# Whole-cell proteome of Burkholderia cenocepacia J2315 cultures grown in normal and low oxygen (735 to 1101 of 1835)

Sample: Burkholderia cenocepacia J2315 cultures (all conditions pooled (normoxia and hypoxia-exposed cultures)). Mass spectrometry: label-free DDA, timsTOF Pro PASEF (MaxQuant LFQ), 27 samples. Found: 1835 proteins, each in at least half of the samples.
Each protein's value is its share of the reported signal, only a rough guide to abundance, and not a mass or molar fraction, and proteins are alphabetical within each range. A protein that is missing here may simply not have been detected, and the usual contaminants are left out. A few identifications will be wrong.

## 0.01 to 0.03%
  acnA, Aconitate hydratase
  adc, Acetoacetate decarboxylase
  ald, Alanine dehydrogenase
  arcB, Ornithine carbamoyltransferase
  argB, Acetylglutamate kinase
  argD, Acetylornithine aminotransferase
  arnB, Putative UDP-4-amino-4-deoxy-l-arabinose--oxoglutarate aminotransferas
  aroA, 3-phosphoshikimate 1-carboxyvinyltransferase
  aroB, 3-dehydroquinate synthase
  aroC, Chorismate synthase
  aroQ, 3-dehydroquinate dehydratase
  BCAL0027, Chromosome partitioning protein ParB
  BCAL0055, Putative heavy metal resistance membrane ATPase
  BCAL0056, AraC family regulatory protein
  BCAL0072, Putative membrane protein
  BCAL0080, Putative cytochrome
  BCAL0122, Histone-like nucleoid-structuring (H-NS) protein
  BCAL0156, AnsC family regulatory protein
  BCAL0194, Putative oxidoreductase
  BCAL0211, DUF1835 domain-containing protein
  BCAL0267, Putative cytochrome c biogenesis protein
  BCAL0303, Putative membrane protein
  BCAL0309, BolA-like protein
  BCAL0326, Periplasmic serine endoprotease DegP-like
  BCAL0334, Periplasmic solute-binding protein
  BCAL0338, Putative type VI secretion system protein TssK
  BCAL0351, Putative type VI secretion system protein TssM
  BCAL0370, Putative dioxygenase subunit
  BCAL0444, GntR family regulatory protein
  BCAL0472, Two-component regulatory system, response regulator protein
  BCAL0486, Putative polyphosphate kinase
  BCAL0506, 3,5-cyclic-nucleotide phosphodiesterase
  BCAL0587, Putative lipoprotein
  BCAL0589, Putative lipoprotein
  BCAL0626, Putative 2-nitropropane dioxygenase
  BCAL0669, SEC-C motif-containing protein
  BCAL0675, Extracellular solute-binding protein
  BCAL0676, Putative short chain dehydrogenase
  BCAL0680, DUF1840 domain-containing protein
  BCAL0691, D-glycero-beta-D-manno-heptose 1-phosphate adenylyltransferase
  BCAL0700, Putative lipoprotein
  BCAL0736, Phosphoenolpyruvate-protein phosphotransferase
  BCAL0740, Putative exported protein
  BCAL0756, SURF1-like protein
  BCAL0757, Putative membrane protein
  BCAL0760, Probable lipoprotein
  BCAL0794, 16S rRNA (Guanine(966)-N(2))-methyltransferase RsmD
  BCAL0814, ABC transporter ATP-binding protein
  BCAL0872, GBBH-like_N domain-containing protein
  BCAL0878, CxxC_CXXC_SSSS domain-containing protein
  BCAL0930, Putative gamma-glutamyltransferase
  BCAL0931, Ferritin
  BCAL0961, Putative lipoprotein
  BCAL0970, CreA protein 1
  BCAL0975, Putative 2-ketogluconate reductase
  BCAL1011, Sigma-54 interacting response regulator protein
  BCAL1040, Glycosyl transferases group 1 protein
  BCAL1044, GntR family regulatory protein
  BCAL1054, Putative lipoprotein
  BCAL1070, Putative redoxin protein
  BCAL1071, NAD dependent epimerase/dehydratase family protein
  BCAL1224, Metallo peptidase, family M20 unassigned
  BCAL1234, Putative heat shock protein
  BCAL1235, Putative 3-hydroxyacyl-CoA dehydrogenase
  BCAL1242, Putative malonate decarboxylase beta-subunit
  BCAL1289, Aldose 1-epimerase
  BCAL1331, Putative aldehyde dehydrogenase
  BCAL1334, Putative dehydrogenase
  BCAL1443, Two-component regulatory system, response regulator protein
  BCAL1444, Putative exported protein
  BCAL1446, Putative lipoprotein
  BCAL1503, Putative transcriptional regulator protein
  BCAL1537, Putative exported protein
  BCAL1614, NUDIX hydrolase
  BCAL1617, Putative hydratase
  BCAL1645, Bacteriophage protein
  BCAL1648, Putative stress-related protein
  BCAL1665, SpoVR like protein
  BCAL1759, 2-nitropropane dioxygenase family protein
  BCAL1830, Putative 2-nitropropane dioxygenase
  BCAL1845, Putative membrane protein
  BCAL1849, Putative exported protein
  BCAL1850, Zinc-type alcohol dehydrogenase-like protein
  BCAL1852, Phosphoserine phosphatase
  BCAL1855, Putative fructokinase-like protein
  BCAL1869, Putative exported protein
  BCAL1891, DNA_pol_B_exo2 domain-containing protein
  BCAL1917, Putative exported protein
  BCAL1920, Putative DNA-binding protein
  BCAL1927, Putative aminotransferase
  BCAL1960, Putative exported protein
  BCAL1962, Putative deoxyribonuclease
  BCAL1963, Putative DNA polymerase
  BCAL1971, Stress-response A/B barrel domain-containing protein
  BCAL1977, Putative thiolase
  BCAL1979, 3-hydroxyacyl-CoA dehydrogenase
  BCAL1998, Putative kinase
  BCAL2026, Putative glyoxylate-realted oxidoreductase
  BCAL2062, Putative membrane protein
  BCAL2097, Cell division protein ZipA
  BCAL2107, ABC transporter ATP-binding protein
  BCAL2123, GGACT domain-containing protein
  BCAL2175, Gamma carbonic anhydrase family protein
  BCAL2199, Putative transcriptional regulator protein
  BCAL2204, IclR family regulatory protein
  BCAL2226, Putative molybdopterin-binding protein
  BCAL2241, Putative hlorohydrolase
  BCAL2268, Putative stress protein
  BCAL2296, DUF1857 family protein
  BCAL2313, DUF2863 family protein
  BCAL2317, Family M14 unassigned peptidase
  BCAL2321, Putative glutathione S-transferase
  BCAL2322, Putative enoyl-CoA hydratase
  BCAL2323, Putative glutathione S-transferase
  BCAL2326, Putative acyl-CoA dehydrogenase family protein
  BCAL2327, Putative acyl-CoA dehydrogenase family protein
  BCAL2329, NUDIX hydrolase
  BCAL2386, Putative dehydrogenase
  BCAL2401, Putative exported protein
  BCAL2416, Putative lipoprotein
  BCAL2419, Glycosyl hydrolases family protein
  BCAL2424, Putative electron transport-related protein
  BCAL2428, Putative cytochrome C-related protein
  BCAL2430, Putative ATPases
  BCAL2606, Two-component regulatory system, response regulator protein
  BCAL2668, EVE domain-containing protein
  BCAL2684, Oxidoreductase
  BCAL2694, Putative dehydrogenase
  BCAL2700, Putative oxidoreductase
  BCAL2711, Peptidyl-prolyl cis-trans isomerase
  BCAL2723, Riboflavin biosynthesis protein
  BCAL2776, tRNA threonylcarbamoyladenosine biosynthesis protein TsaE
  BCAL2779, Pirin-like protein
  BCAL2780, Putative thioredoxin protein
  BCAL2786, Methanethiol oxidase
  BCAL2789, AnsC family regulatory protein
  BCAL2834, Putative acylhydrolase
  BCAL2835, Threonylcarbamoyl-AMP synthase
  BCAL2938, ABC transporter ATP-binding protein
  BCAL2941, Putative exported transglycosylase
  BCAL2980, Putative oxygenase
  BCAL3013, YicC family protein
  BCAL3015, dITP/XTP pyrophosphatase
  BCAL3028, Acetyltransferase (GNAT) family protein
  BCAL3038, ABC transporter ATP-binding component
  BCAL3052, PF09351 domain protein
  BCAL3195, DUF3318 domain-containing protein
  BCAL3265, 2-amino-4-hydroxy-6-hydroxymethyldihydropteridine pyrophosphokinase
  BCAL3268, Chorismate binding enzyme
  BCAL3280, Putative carbon-nitrogen hydrolase protein
  BCAL3311, Putative exported protein
  BCAL3316, Putative lipoprotein
  BCAL3318, Putative RNA-methylase protein
  BCAL3331, Putative glutathione S-transferase
  BCAL3364, Gluconokinase
  BCAL3375, Putative transport-related membrane protein
  BCAL3393, Barstar domain-containing protein
  BCAL3398, Putative competence-damaged related protein
  BCAL3425, Putative sugar kinase
  BCAL3431, Putative exported protein
  BCAL3434, Putative hypoxanthine phosphoribosyltransferase
  BCAL3456, Glutathione-dependent peroxiredoxin
  BCAL3477, Catalase-related peroxidase
  BCAM0002, Arsenate reductase
  BCAM0004, Putative partitioning protein ParB
  BCAM0196, Polyketide cyclase
  BCAM0276, Putative universal stress protein
  BCAM0277, DUF1488 domain-containing protein
  BCAM0290, Putative universal stress protein
  BCAM0295, PhaC_N domain-containing protein
  BCAM0311, Phosphofructokinase
  BCAM0378, YjbQ family protein
  BCAM0509, Putative FAD dependent oxidoreductase
  BCAM0512, Putative aminotransferase
  BCAM0587, Phosphonomutase
  BCAM0601, Putative HSP70 protein
  BCAM0689, Putative membrane protein
  BCAM0813, Putative aromatic hydrocarbons catabolism-related reductase
  BCAM0817, Putative acetolactate synthase
  BCAM0821, Putative methyl-accepting chemotaxis protein
  BCAM0832, Putative Dyd-type peroxidase family protein
  BCAM0833, Putative OsmC-like protein
  BCAM0847, YCII domain-containing protein
  BCAM0884, Two-component regulatory system, sensor kinase protein
  BCAM0888, CHAD domain-containing protein
  BCAM0900, Putative exported protein
  BCAM0903, Cytokinin riboside 5-monophosphate phosphoribohydrolase
  BCAM0908, Putative iron-sulfur protein
  BCAM1108, Putative monooxygenase
  BCAM1245, Phosphoenolpyruvate mutase
  BCAM1246, Putative nucleotidyltransferase
  BCAM1292, ABC transporter ATP-binding protein
  BCAM1321, Putative polyphosphate kinase
  BCAM1352, DNA polymerase beta
  BCAM1414, DNA-directed RNA polymerase subunit beta
  BCAM1430, Metallo-beta-lactamase superfamily protein
  BCAM1443, Putative exported protein
  BCAM1480, DUF1488 domain-containing protein
  BCAM1485, Putative ornithine cyclodeaminase
  BCAM1496, Cupin_5 domain-containing protein
  BCAM1519, Putative UDP-N-acetylglucosamine 1-carboxyvinyltransferase
  BCAM1537, Putative dehydrogenase, zinc-binding subunit
  BCAM1540, Putative dehydrogenase, molybdopterin binding subunit
  BCAM1700, Putative acetyltransferase
  BCAM1708, Putative aldo/keto reductase
  BCAM1779, Beta-lactamase
  BCAM1800, DUF5753 domain-containing protein
  BCAM1803, DNA helicase
  BCAM1824, Glyoxalase
  BCAM2070, DUF1653 domain-containing protein
  BCAM2158, Putative DNA-binding protein
  BCAM2159, Putative exported protein
  BCAM2192, Enoyl-CoA hydratase/isomerase family protein
  BCAM2195, Putative AMP-binding enzyme
  BCAM2430, Putative biotin carboxylase
  BCAM2431, Putative enoyl coenzyme A hydratase-like protein
  BCAM2461, Putative inosine-uridine preferring nucleoside hydrolase
  BCAM2463, Putative membrane protein
  BCAM2470, Putative FAD-binding oxidoreductase
  BCAM2473, DeoR family regulatory protein
  BCAM2486, Putative membrane protein
  BCAM2700, Putative membrane protein
  BCAM2710, Putative acetyl-CoA synthetase
  BCAM2736, Phage tail protein
  BCAM2741, Putative exported protein
  BCAM2769, Putative dehydrogenase
  BCAM2823, Two-component regulatory system, sensor kinase protein
  BCAM2829, Putative VacJ family lipoprotein
  BCAS0002, Putative chromosome partitioning protein
  BCAS0003, ParA protein
  BCAS0010, Putative activator of osmoprotectant transporter
  BCAS0065, Putative glutathione S-transferase
  BCAS0082, Serine peptidase, family S33
  BCAS0083, TetR family regulatory protein
  BCAS0147, Putative exported protein
  BCAS0738, Putative short-chain dehydrogenase family protein
  BCAS0739, Putative acetyl-CoA synthetase
  BCAS0750, Putative exported protein
  BceJ2315_18610, Nucleoid-associated protein BceJ2315_18610
  BceJ2315_20370, Putative phosphoenolpyruvate synthase regulatory protein
  BceJ2315_21940, Probable Fe(2+)-trafficking protein
  BceJ2315_63650, NAD(P)H dehydrogenase (quinone)
  betA, Oxygen-dependent choline dehydrogenase
  bkdA2, 2-oxoisovalerate dehydrogenase beta subunit
  bktB, Beta-ketothiolase
  cafA, Ribonuclease G
  cmk, Cytidylate kinase
  coaD, Phosphopantetheine adenylyltransferase
  cobW, Putative cobalamin biosynthesis-related protein
  cysD1, Sulfate adenylyltransferase subunit 2
  cysH, Adenosine 5-phosphosulfate reductase
  cysM, Cysteine synthase
  cysN, Sulfate adenylyltransferase
  darP, Dual-action ribosomal maturation protein DarP
  dcd, dCTP deaminase
  def, Peptide deformylase
  der, GTPase Der
  dnaA, Chromosomal replication initiator protein DnaA
  dsbD, Thiol:disulfide interchange protein DsbD
  dxr, 1-deoxy-D-xylulose 5-phosphate reductoisomerase
  engB, Probable GTP-binding protein EngB
  fabZ, 3-hydroxyacyl-[acyl-carrier-protein] dehydratase FabZ
  ffh, Signal recognition particle protein
  flhA, S-(hydroxymethyl)glutathione dehydrogenase
  ftsY, Signal recognition particle receptor FtsY
  glcD, Glycolate oxidase subunit
  glmM, Phosphoglucosamine mutase
  glmU, Bifunctional protein GlmU
  gloA, Lactoylglutathione lyase
  gpo, Glutathione peroxidase
  grxC, Glutaredoxin
  gshA, Glutamate--cysteine ligase
  gspG, Type II secretion system core protein G
  guaD, Guanine deaminase
  hisC, Histidinol-phosphate aminotransferase
  hisE, Phosphoribosyl-ATP pyrophosphatase
  hisZ, ATP phosphoribosyltransferase regulatory subunit
  hmpA, Flavohemoprotein
  hslV, ATP-dependent protease subunit HslV
  ilvG, Acetolactate synthase, large subunit
  ispE, 4-diphosphocytidyl-2-C-methyl-D-erythritol kinase
  kbl, 2-amino-3-ketobutyrate coenzyme A ligase
  kdsC, 3-deoxy-D-manno-octulosonate 8-phosphate phosphatase KdsC
  kynA, Tryptophan 2,3-dioxygenase
  kynB, Kynurenine formamidase
  ldcA, Muramoyltetrapeptide carboxypeptidase
  ldhA, Probable D-lactate dehydrogenase
  lepA1, Elongation factor 4
  lepB1, Signal peptidase I
  leuA, 2-isopropylmalate synthase
  leuB, 3-isopropylmalate dehydrogenase
  lptE, LPS-assembly lipoprotein LptE
  lpxB, Lipid-A-disaccharide synthase
  ltaE, Putative low-specificity L-threonine aldolase
  metH2, Putative 5-methyltetrahydrofolate--homocysteine methyltransferase
  metZ, O-succinylhomoserine sulfhydrylase
  mfd, Transcription-repair-coupling factor
  mnmG, tRNA uridine 5-carboxymethylaminomethyl modification enzyme MnmG
  mrcA, Penicillin-binding protein 1A
  murC, UDP-N-acetylmuramate--L-alanine ligase
  murE, UDP-N-acetylmuramoyl-L-alanyl-D-glutamate--2,6-diaminopimelate ligase
  murF, UDP-N-acetylmuramoyl-tripeptide--D-alanyl-D-alanine ligase
  murG, UDP-N-acetylglucosamine--N-acetylmuramyl-(pentapeptide) pyrophosphoryl-undecaprenol N-acetylglucosamine transferase
  mutS, DNA mismatch repair protein MutS
  nadC, Nicotinate-nucleotide diphosphorylase (carboxylating)
  nuoH, NADH-quinone oxidoreductase subunit H
  nusB, Transcription antitermination protein NusB
  omlA, Outer membrane protein assembly factor BamE
  oprM, Efflux system outer membrane protein
  orbA, Ornibactin receptor
  orn, Oligoribonuclease
  otsA, Trehalose-6-phosphate synthase
  oxyR, Oxidative stress regulatory protein
  panB, 3-methyl-2-oxobutanoate hydroxymethyltransferase
  parE, DNA topoisomerase 4 subunit B
  pBCA008, DUF159 family protein
  pbhF, Putative polyhydroxyalkanoate (PHA) synthesis regulatory protein
  pdxJ1, Pyridoxine 5-phosphate synthase
  penA, Beta-lactamase
  pgl, 6-phosphogluconolactonase
  pheA, Bifunctional chorismate mutase/prephenate dehydratase
  plsX1, Phosphate acyltransferase
  potE, Putrescine transporter
  ppc, Phosphoenolpyruvate carboxylase
  ppnP, Pyrimidine/purine nucleoside phosphorylase
  proC, Pyrroline-5-carboxylate reductase
  psd, Phosphatidylserine decarboxylase proenzyme
  purK, N5-carboxyaminoimidazole ribonucleotide synthase
  puuC, Gamma-glutamyl-gamma-aminobutyraldehyde dehydrogenase
  pyrB, Aspartate carbamoyltransferase catalytic subunit
  queF, NADPH-dependent 7-cyano-7-deazaguanine reductase
  recA, Protein RecA
  rhlE1, ATP-dependent RNA helicase RhlE
  rhlE2, Putative ATP-dependent RNA helicase 2
  rimO, Ribosomal protein uS12 methylthiotransferase RimO
  rimP, Ribosome maturation factor RimP
  rlmD, 23S rRNA (uracil(1939)-C(5))-methyltransferase RlmD
  rlmN, Dual-specificity RNA methyltransferase RlmN
  rluC1, Pseudouridine synthase
  rmlA, Glucose-1-phosphate thymidylyltransferase
  rmlB, dTDP-glucose 4,6-dehydratase
  rph, Ribonuclease PH
  rpmH, Large ribosomal subunit protein bL34
  rpmJ, Large ribosomal subunit protein bL36
  rpoS, RNA polymerase sigma factor RpoS
  rpoZ, DNA-directed RNA polymerase subunit omega
  scoB, Succinyl-CoA:3-ketoacid-coenzyme A transferase subunit B
  sdaA, L-serine dehydratase
  selD, Selenide, water dikinase
  surE, 5-nucleotidase SurE
  tex, Putative transcription accessory protein
  thiC, Phosphomethylpyrimidine synthase
  thiG, Thiazole synthase
  tmk, Thymidylate kinase
  tolA, Possible TolA-related transport transmembrane protein
  tolQ, Tol-Pal system protein TolQ
  tpiA, Triosephosphate isomerase
  trpB, Tryptophan synthase beta chain
  trpD, Anthranilate phosphoribosyltransferase
  trpG, Anthranilate synthase component II
  ubiE, Ubiquinone/menaquinone biosynthesis C-methyltransferase UbiE
  ubiG, Ubiquinone biosynthesis O-methyltransferase
  udg, UDP-glucose 6-dehydrogenase
  ung, Uracil-DNA glycosylase
  uup, ATP-binding protein Uup
  uvrB, UvrABC system protein B
  xenA, Xenobiotic reductase